Arabidopsis thaliana DGAT2 (Diacylglycerol O-acyltransferase 2)

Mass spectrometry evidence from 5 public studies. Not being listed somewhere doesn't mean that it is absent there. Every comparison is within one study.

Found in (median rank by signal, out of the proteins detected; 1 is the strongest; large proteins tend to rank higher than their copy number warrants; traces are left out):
* root — rank 3000 of 7100 (2 studies, 2200 to 3800)
* seed — rank 4700 of 7800 (1 study)

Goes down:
* nitrogen starvation vs control with nitrogen, in atg5 knockout [Arabidopsis thaliana plants]: 1.8x (n=4)
* nitrogen starvation vs control with nitrogen, in atg7 knockout [Arabidopsis thaliana plants]: 4.6x (n=4)
* nitrogen starvation vs control with nitrogen, in atg8 nine-gene mutant [Arabidopsis thaliana plants]: 1.8x (n=4)

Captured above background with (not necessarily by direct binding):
* CASP1-TurboID vs cytosolic TurboID [streptavidin pull-downs from roots of Arabidopsis thaliana seedlings fed biotin]: quantified only in CASP1-TurboID (n=3)